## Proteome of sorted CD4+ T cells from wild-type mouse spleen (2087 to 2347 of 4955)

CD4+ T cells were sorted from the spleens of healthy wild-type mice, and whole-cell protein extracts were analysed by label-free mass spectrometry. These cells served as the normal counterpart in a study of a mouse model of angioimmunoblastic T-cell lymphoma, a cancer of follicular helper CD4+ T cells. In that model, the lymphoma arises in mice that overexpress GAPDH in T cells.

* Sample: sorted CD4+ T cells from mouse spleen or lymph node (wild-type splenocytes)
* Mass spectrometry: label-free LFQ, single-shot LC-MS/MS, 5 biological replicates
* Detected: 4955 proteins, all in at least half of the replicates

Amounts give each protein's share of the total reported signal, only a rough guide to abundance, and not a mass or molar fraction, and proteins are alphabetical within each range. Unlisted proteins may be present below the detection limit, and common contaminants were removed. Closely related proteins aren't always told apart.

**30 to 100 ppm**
sn-1-specific diacylglycerol lipase ABHD11 (Abhd11) [Q8K4F5]; Actin-related protein 10 (Actr10) [Q9QZB7]; Alpha-centractin (Actr1a) [P61164]; Mitochondrial inner membrane m-AAA protease component AFG3L2 (Afg3l2) [Q8JZQ2]; RAC-alpha serine/threonine-protein kinase (Akt1) [P31750]; RAC-beta serine/threonine-protein kinase (Akt2) [Q60823]; Ankyrin repeat and KH domain containing 1 (Ankhd1) [E9Q1M6]; Ankyrin repeat domain-containing protein 13A (Ankrd13a) [Q80UP5]; Serine/threonine-protein kinase A-Raf (Araf) [P04627]; ADP-ribosylation factor 6 (Arf6) [P62331]; Rho GTPase activating protein 9 (Arhgap9) [Q8QZW8]; ADP-ribosylation factor-like protein 1 (Arl1) [P61211]; ADP-ribosylation factor-like protein 6-interacting protein 1 (Arl6ip1) [Q9JKW0]; Armadillo repeat-containing protein 10 (Armc10) [Q9D0L7]; Arsenite methyltransferase (As3mt) [Q91WU5]; Acid ceramidase (Asah1) [Q9WV54]; Tether containing UBX domain for GLUT4 (Aspscr1) [Q8VBT9]; Outer mitochondrial transmembrane helix translocase (Atad1) [Q9D5T0]; ATPase family AAA domain-containing protein 3A (Atad3a) [Q925I1]; Ubiquitin-like-conjugating enzyme ATG3 (Atg3) [Q9CPX6]; Sarcoplasmic/endoplasmic reticulum calcium ATPase 2 (Atp2a2) [O55143]; ATP synthase F(0) complex subunit e, mitochondrial (Atp5me) [Q06185]; V-type proton ATPase subunit d 1 (Atp6v0d1) [P51863]; V-type proton ATPase subunit C 1 (Atp6v1c1) [Q9Z1G3]; Beta-1,4 N-acetylgalactosaminyltransferase 1 (B4galnt1) [Q09200]; B-cell receptor-associated protein 31 (Bcap31) [Q61335].
B-TFIID TATA-box binding protein associated factor 1 (Btaf1) [E9QAE3]; Caspase recruitment domain-containing protein 11 (Card11) [Q8CIS0]; Histone-arginine methyltransferase CARM1 (Carm1) [Q9WVG6]; Coiled-coil domain-containing protein 12 (Ccdc12) [Q8R344]; PAT complex subunit CCDC47 (Ccdc47) [Q9D024]; Cyclin-K (Ccnk) [O88874]; Cell division cycle protein 23 homolog (Cdc23) [Q8BGZ4]; Anaphase-promoting complex subunit CDC26 (Cdc26) [Q99JP4]; Parafibromin (Cdc73) [Q8JZM7]; CDK5 regulatory subunit-associated protein 3 (Cdk5rap3) [Q99LM2]; Centrosomal protein 43 (Cep43) [Q66JX5]; Ceramide transfer protein (Cert1) [Q9EQG9]; Charged multivesicular body protein 1a (Chmp1a) [Q921W0]; Cytoskeleton-associated protein 5 (Ckap5) [A2AGT5]; Methylosome subunit pICln (Clns1a) [Q61189]; ATP-dependent Clp protease proteolytic subunit, mitochondrial (Clpp) [O88696]; Clathrin light chain B (Cltb) [Q6IRU5]; UMP-CMP kinase 2, mitochondrial (Cmpk2) [Q3U5Q7]; CCR4-NOT transcription complex subunit 2 (Cnot2) [Q8C5L3]; Centriolin (Cntrl) [A2AL36]; Catechol O-methyltransferase (Comt) [O88587]; Cytochrome c oxidase subunit 7C, mitochondrial (Cox7c) [P17665]; Cleavage and polyadenylation specificity factor subunit 4 (Cpsf4) [Q8BQZ5]; Carnitine O-palmitoyltransferase 1, liver isoform (Cpt1a) [P97742]; Peroxisomal carnitine O-octanoyltransferase (Crot) [Q9DC50]; Protein CASP (Cux1) [P70403].
CWF19-like protein 1 (Cwf19l1) [Q8CI33]; CXXC motif containing zinc binding protein (Czib) [Q8BHG2]; Small ribosomal subunit protein mS29 (Dap3) [Q9ER88]; Lariat debranching enzyme (Dbr1) [Q923B1]; mRNA-decapping enzyme 1A (Dcp1a) [Q91YD3]; Dynactin subunit 3 (Dctn3) [Q9Z0Y1]; ATP-dependent RNA helicase DDX24 (Ddx24) [Q9ESV0]; ATP-dependent RNA helicase DDX3Y (Ddx3y) [Q62095]; Dynein light chain roadblock-type 1 (Dynlrb1) [P62627]; Endothelial differentiation-related factor 1 (Edf1) [Q9JMG1]; EARP and GARP complex-interacting protein 1 (Eipr1) [Q8K0G5]; ER membrane protein complex subunit 8 (Emc8) [O70378]; ERO1-like protein alpha (Ero1a) [Q8R180]; Exocyst complex component 4 (Exoc4) [O35382]; Exocyst complex component 7 (Exoc7) [O35250]; Exosome complex component RRP41 (Exosc4) [Q921I9]; Coagulation factor XIII A chain (F13a1) [Q8BH61]; FAS-associated death domain protein (Fadd) [Q61160]; Fas apoptotic inhibitory molecule 1 (Faim) [Q9WUD8]; Protein FAM136A (Fam136a) [Q9CR98]; Protein FAM162A (Fam162a) [Q9D6U8]; Four and a half LIM domains protein 3 (Fhl3) [Q9R059]; Fibronectin (Fn1) [P11276]; FERM domain-containing protein 8 (Frmd8) [Q3UFK8]; Transcriptional repressor p66 alpha (Gatad2a) [Q8CHY6]; Guanylate-binding protein 5 (Gbp5) [Q8CFB4].
Guanylate-binding protein 6 (Gbp6) [A0A0G2JDV3]; Elongation factor G, mitochondrial (Gfm1) [Q8K0D5]; Gamma-glutamyl hydrolase (Ggh) [Q9Z0L8]; Glutamine synthetase (Glul) [P15105]; Guanine nucleotide-binding protein G(s) subunit alpha isoforms short (Gnas) [P63094]; Gephyrin (Gphn) [Q8BUV3]; GRB2-related adapter protein (Grap) [Q9CX99]; Glutamate-rich WD repeat-containing protein 1 (Grwd1) [Q810D6]; General transcription factor 3C polypeptide 4 (Gtf3c4) [Q8BMQ2]; Hydroxyacylglutathione hydrolase, mitochondrial (Hagh) [Q99KB8]; HECT domain E3 ubiquitin protein ligase 4 (Hectd4) [E9Q2E4]; Protein HEXIM1 (Hexim1) [Q8R409]; Adenosine 5'-monophosphoramidase HINT2 (Hint2) [Q9D0S9]; Heme oxygenase 2 (Hmox2) [O70252]; Iron-sulfur cluster co-chaperone protein HscB (Hscb) [Q8K3A0]; Hydroxysteroid dehydrogenase-like protein 2 (Hsdl2) [Q2TPA8]; Protein HTATIP2 (Htatip2) [Q9Z2G9]; Serine protease HTRA2, mitochondrial (Htra2) [Q9JIY5]; Isoamyl acetate-hydrolyzing esterase 1 homolog (Iah1) [Q9DB29]; Isopentenyl-diphosphate Delta-isomerase 1 (Idi1) [P58044]; Immunoglobulin-binding protein 1 (Igbp1) [Q61249]; NF-kappa-B essential modulator (Ikbkg) [O88522]; Inner centromere protein (Incenp) [Q9WU62]; Inositol polyphosphate-4-phosphatase, type II (Inpp4b) [E9Q2C4]; Integrator complex subunit 10 (Ints10) [Q8K2A7]; Integrator complex subunit 9 (Ints9) [Q8K114].
Ras GTPase-activating-like protein IQGAP2 (Iqgap2) [Q3UQ44]; Interferon regulatory factor 2-binding protein 2 (Irf2bp2) [E9Q1P8]; Interferon-stimulated gene 20 kDa protein (Isg20) [Q9JL16]; Pre-mRNA-splicing factor ISY1 homolog (Isy1) [Q69ZQ2]; Immunoglobulin J chain (Jchain) [P01592]; Histone acetyltransferase KAT7 (Kat7) [Q5SVQ0]; Kinesin light chain 1 (Klc1) [O88447]; GTPase KRas (Kras) [P32883]; Endoribonuclease LACTB2 (Lactb2) [Q99KR3]; Lysosome-associated membrane glycoprotein 1 (Lamp1) [P11438]; Ragulator complex protein LAMTOR1 (Lamtor1) [Q9CQ22]; Ragulator complex protein LAMTOR3 (Lamtor3) [O88653]; La-related protein 7 (Larp7) [Q05CL8]; Lipid droplet-associated hydrolase (Ldah) [Q8BVA5]; Galectin-3-binding protein (Lgals3bp) [Q07797]; Leucine-rich repeat and calponin homology domain-containing protein 1 (Lrch1) [P62046]; Leucine-rich repeat and coiled-coil domain-containing protein 1 (Lrrcc1) [Q69ZB0]; Protein LSM14 homolog A (Lsm14a) [Q8K2F8]; U6 snRNA-associated Sm-like protein LSm5 (Lsm5) [P62322]; Latexin (Lxn) [P70202]; ADP-ribose glycohydrolase MACROD1 (Macrod1) [Q922B1]; Methylcrotonoyl-CoA carboxylase subunit alpha, mitochondrial (Mccc1) [Q99MR8]; Methylcrotonoyl-CoA carboxylase beta chain, mitochondrial (Mccc2) [Q3ULD5]; Midasin (Mdn1) [J3QMC5]; 7SK snRNA methylphosphate capping enzyme (Mepce) [Q8K3A9]; LRP chaperone MESD (Mesd) [Q9ERE7].
Migration and invasion enhancer 1 (Mien1) [Q9CQ86]; Protein MIX23 (Mix23) [Q8R3Q6]; MOB kinase activator 3A (Mob3a) [Q8BSU7]; Large ribosomal subunit protein uL13m (Mrpl13) [Q9D1P0]; Metastasis-associated protein MTA1 (Mta1) [Q8K4B0]; Bifunctional methylenetetrahydrofolate dehydrogenase/cyclohydrolase, mitochondrial (Mthfd2) [P18155]; NADH-ubiquinone oxidoreductase chain 5 (Mtnd5) [P03921]; c-Myc-binding protein (Mycbp) [Q9EQS3]; Myeloid differentiation primary response protein MyD88 (Myd88) [P22366]; Unconventional myosin-If (Myo1f) [P70248]; Protein NATD1 (Natd1) [Q9DBW3]; Condensin complex subunit 1 (Ncapd2) [Q8K2Z4]; Nuclear cap-binding protein subunit 2 (Ncbp2) [Q9CQ49]; Neutral cholesterol ester hydrolase 1 (Nceh1) [Q8BLF1]; Neutrophil cytosol factor 1 (Ncf1) [Q09014]; SH2/SH3 adapter protein Nck1 (Nck1) [Q99M51]; Nuclear receptor corepressor 1 (Ncor1) [Q60974]; Protein NDRG3 (Ndrg3) [Q9QYF9]; NADH dehydrogenase [ubiquinone] 1 alpha subcomplex subunit 13 (Ndufa13) [Q9ERS2]; NADH dehydrogenase [ubiquinone] 1 beta subcomplex subunit 3 (Ndufb3) [Q9CQZ6]; NADH dehydrogenase [ubiquinone] 1 beta subcomplex subunit 7 (Ndufb7) [Q9CR61]; Cysteine desulfurase (Nfs1) [Q9Z1J3]; Nuclear transcription factor Y subunit gamma (Nfyc) [P70353]; Nucleolar complex protein 2 homolog (Noc2l) [Q9WV70]; Ribosyldihydronicotinamide dehydrogenase [quinone] (Nqo2) [Q9JI75]; 5'-nucleotidase (Nt5e) [Q61503].
Cytosolic Fe-S cluster assembly factor NUBP2 (Nubp2) [Q9R061]; Tudor-interacting repair regulator protein (Nudt16l1) [Q8VHN8]; Nuclear valosin-containing protein-like (Nvl) [Q9DBY8]; OCIA domain-containing protein 1 (Ociad1) [Q9CRD0]; Opioid growth factor receptor (Ogfr) [Q99PG2]; Polyadenylate-binding protein (Pabpc4) [A3KFU5]; Protein kinase C and casein kinase substrate in neurons protein 2 (Pacsin2) [Q9WVE8]; RNA polymerase II-associated factor 1 homolog (Paf1) [Q8K2T8]; Protein mono-ADP-ribosyltransferase PARP10 (Parp10) [Q8CIE4]; Peflin (Pef1) [Q8BFY6]; PHD finger protein 3 (Phf3) [B2RQG2]; Phosphatidylinositol 4-kinase alpha (Pi4ka) [E9Q3L2]; Peptidyl-prolyl cis-trans isomerase NIMA-interacting 4 (Pin4) [Q9CWW6]; Phosphatidylinositol 5-phosphate 4-kinase type-2 gamma (Pip4k2c) [Q91XU3]; Putative phospholipase B-like 2 (Plbd2) [Q3TCN2]; 5'-3' exonuclease PLD3 (Pld3) [O35405]; Pleckstrin homology domain-containing family A member 2 (Plekha2) [Q9ERS5]; DNA polymerase delta subunit 3 (Pold3) [Q9EQ28]; Peptidyl-prolyl cis-trans isomerase-like 3 (Ppil3) [Q9D6L8]; Protein phosphatase 1 regulatory subunit 14B (Ppp1r14b) [Q62084]; Protein phosphatase inhibitor 2 (Ppp1r2) [Q9DCL8]; Serine/threonine-protein phosphatase 4 regulatory subunit 2 (Ppp4r2) [Q0VGB7]; Phosphatidylinositol 3,4,5-trisphosphate-dependent Rac exchanger 1 protein (Prex1) [Q69ZK0]; Protein kinase C eta type (Prkch) [P23298]; Prolyl-tRNA synthetase associated domain-containing protein 1 (Prorsd1) [Q9D820]; Tyrosine-protein phosphatase non-receptor type 2 (Ptpn2) [Q06180].
Peptidyl-tRNA hydrolase 2, mitochondrial (Ptrh2) [Q8R2Y8]; Pumilio homolog 3 (Pum3) [Q8BKS9]; Periodic tryptophan protein 2 homolog (Pwp2) [Q8BU03]; Partner of Y14 and mago (Pym1) [Q8CHP5]; Splicing factor C9orf78 homolog (Q3TQI7); KH domain-containing RNA-binding protein QKI (Qki) [Q9QYS9]; Ras-related protein Rab-21 (Rab21) [P35282]; Ras-related protein Rab-35 (Rab35) [Q6PHN9]; Rab3 GTPase-activating protein catalytic subunit (Rab3gap1) [Q80UJ7]; Ras-related protein Rab-4B (Rab4b) [Q91ZR1]; Rab GTPase-binding effector protein 2 (Rabep2) [Q91WG2]; Rab9 effector protein with kelch motifs (Rabepk) [Q8VCH5]; Probable RNA-binding protein 19 (Rbm19) [Q8R3C6]; RNA-binding protein 38 (Rbm38/Rbm24) [Q62176]; RNA-binding protein 4 (Rbm4) [Q8C7Q4]; RalBP1-associated Eps domain-containing protein 1 (Reps1) [O54916]; Ribosomal oxygenase 1 (Riox1) [Q9JJF3]; Ring finger protein 113A2 (Rnf113a2) [Q14B01]; Rho-associated protein kinase 1 (Rock1) [P70335]; Ribosomal RNA processing protein 1 homolog A (Rrp1) [P56183]; Protein S100-A10 (S100a10) [P08207]; Small COPII coat GTPase SAR1B (Sar1b) [Q9CQC9]; Succinate dehydrogenase cytochrome b560 subunit, mitochondrial (Sdhc) [Q9CZB0]; Protein transport protein Sec61 subunit alpha isoform 1 (Sec61a1) [P61620]; Antithrombin-III (Serpinc1) [P32261]; Endophilin-B2 (Sh3glb2) [Q8R3V5].
Superkiller complex protein 3 (Skic3) [F8VPK0]; Mitochondrial adenyl nucleotide antiporter SLC25A24 (Slc25a24) [Q8BMD8]; Amino acid transporter heavy chain SLC3A2 (Slc3a2) [P10852]; Mothers against decapentaplegic homolog 3 (Smad3) [Q8BUN5]; Small acidic protein (Smap) [Q9R0P4]; Synaptosomal-associated protein 29 (Snap29) [Q9ERB0]; Sorting nexin-27 (Snx27) [Q3UHD6]; Sequestosome-1 (Sqstm1) [Q64337]; Splicing regulatory glutamine/lysine-rich protein 1 (Srek1) [Q8BZX4]; Cohesin subunit SA-1 (Stag1) [Q9D3E6]; Signal transducing adapter molecule 2 (Stam2) [O88811]; Striatin-4 (Strn4) [P58404]; Surfeit locus protein 4 (Surf4) [Q64310]; Tyrosine-protein kinase SYK (Syk) [P48025]; TAF15 RNA polymerase II, TATA box binding protein (TBP)-associated factor (Taf15) [Q8BQ46]; Phosphatidate cytidylyltransferase, mitochondrial (Tamm41) [Q3TUH1]; Tubulin-specific chaperone cofactor E-like protein (Tbcel) [Q8C5W3]; Telomeric repeat-binding factor 2-interacting protein 1 (Terf2ip) [Q91VL8]; THO complex subunit 2 (Thoc2) [B1AZI6]; tRNA (guanine(6)-N(2))-methyltransferase THUMP3 (Thumpd3) [P97770]; Transmembrane 9 superfamily member 2 (Tm9sf2) [P58021]; Transmembrane emp24 domain-containing protein 9 (Tmed9) [Q99KF1]; Transmembrane protein 43 (Tmem43) [Q9DBS1]; Target of EGR1 protein 1 (Toe1) [Q9D2E2]; DNA topoisomerase 2-alpha (Top2a) [Q01320]; Tropomyosin 1, alpha (Tpm1) [G5E8R2].
E3 ubiquitin-protein ligase TRIM21 (Trim21) [Q62191]; tRNA (uracil-5-)-methyltransferase homolog A (Trmt2a) [Q8BNV1]; tRNA (guanine(37)-N(1))-methyltransferase (Trmt5) [Q9D0C4]; Twinfilin-1 (Twf1) [Q91YR1]; Ubiquitin-like modifier-activating enzyme 5 (Uba5) [Q8VE47]; Ubiquitin-conjugating enzyme E2 H (Ube2h) [P62257]; Ubiquitin-like protein 5 (Ubl5) [Q9EPV8]; E3 ubiquitin-protein ligase UBR2 (Ubr2) [Q6WKZ8]; Ubiquitin recognition factor in ER-associated degradation protein 1 (Ufd1) [P70362]; Synaptic vesicle membrane protein VAT-1 homolog (Vat1) [Q62465]; Intermembrane lipid transfer protein VPS13A (Vps13a) [Q5H8C4]; Intermembrane lipid transfer protein VPS13C (Vps13c) [Q8BX70]; Vacuolar protein sorting-associated protein 28 homolog (Vps28) [Q9D1C8]; WW domain-binding protein 2 (Wbp2) [P97765]; WD repeat-containing protein 3 (Wdr3) [Q8BHB4]; pre-mRNA 3' end processing protein WDR33 (Wdr33) [Q8K4P0]; WD repeat-containing protein 75 (Wdr75) [Q3U821]; Serine/threonine-protein kinase WNK1 (Wnk1) [P83741]; Exportin-4 (Xpo4) [Q9ESJ0]; Synaptobrevin homolog YKT6 (Ykt6) [Q9CQW1]; YTH domain-containing family protein 3 (Ythdf3) [Q8BYK6]; Protein archease (Zbtb8os) [Q505B7]; Zinc finger CCCH domain-containing protein 4 (Zc3h4) [Q6ZPZ3]; Zinc finger, MYND-type containing 8 (Zmynd8) [Q3U1M7]; Zinc finger protein 512 (Znf512) [Q69Z99]; Cytoplasmic 60S subunit biogenesis factor ZNF622 (Znf622) [Q91VY9].
Zinc finger protein 638 (Znf638) [Q61464].